== SPL (Sphingosine-1-phosphate lyase), Oryza sativa ==

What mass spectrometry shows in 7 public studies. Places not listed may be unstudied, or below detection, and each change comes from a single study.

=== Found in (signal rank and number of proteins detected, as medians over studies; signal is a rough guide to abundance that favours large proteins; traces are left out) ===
• leaf (Oryza sativa with Magnaporthe oryzae) — no. 540 of 2300 (1 study)
• seed — no. 1600 of 6000 (1 study)
• leaf — no. 1900 of 6200 (5 studies, 910 to 3400)
• seedling — no. 2000 of 4200 (1 study)
• shoot (Oryza sativa with Rhizoctonia solani) — no. 3000 of 4300 (1 study)
• shoot — no. 3000 of 4300 (1 study)